Title: LAMTOR1 Ragulator complex protein LAMTOR1, Bos taurus

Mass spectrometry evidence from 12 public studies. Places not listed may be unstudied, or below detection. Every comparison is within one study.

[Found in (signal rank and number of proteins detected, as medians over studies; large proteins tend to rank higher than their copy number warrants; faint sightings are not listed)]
• embryo  no. 540 of 1700 (1 study)
• 8-12 cell embryo  no. 660 of 1600 (1 study)
• 4-6 cell embryo  no. 680 of 1600 (1 study)
• anterior pituitary  no. 1100 of 3800 (1 study)
• blastocyst  no. 1000 of 2000 (1 study)
• granulosa cells  no. 1500 of 4100 (1 study)
• kidney  no. 1800 of 5200 (1 study)
• rumen epithelium  no. 1400 of 3000 (1 study)
• arcuate nucleus  no. 1700 of 4300 (1 study)
• myoblasts  no. 1800 of 4800 (1 study)
• endometrial epithelial cells  no. 1100 of 1700 (1 study)
• testis  no. 1900 of 4400 (1 study)
• cumulus cells  no. 1500 of 2100 (1 study)

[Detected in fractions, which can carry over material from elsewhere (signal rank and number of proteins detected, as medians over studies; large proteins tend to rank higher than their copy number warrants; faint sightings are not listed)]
• rod outer segments, membranes  no. 320 of 2900 (1 study)

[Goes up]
• primary bovine myoblast lines derived from skeletal muscle and expanded in culture; conventional differentiation medium vs undifferentiated myoblasts in myoblast medium: 1.9-fold (n=2)